LOC110261669 (Histone H2B) in Sus scrofa

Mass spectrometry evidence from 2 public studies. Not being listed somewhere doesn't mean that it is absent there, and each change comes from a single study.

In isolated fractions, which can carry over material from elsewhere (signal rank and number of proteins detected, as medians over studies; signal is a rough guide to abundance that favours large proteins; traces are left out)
* small intestine, decellularized extracellular matrix [#58 of 220 (1 study)]
* stomach, decellularized extracellular matrix [#56 of 190 (1 study)]
* liver, microsomes [#200 of 1600 (1 study)]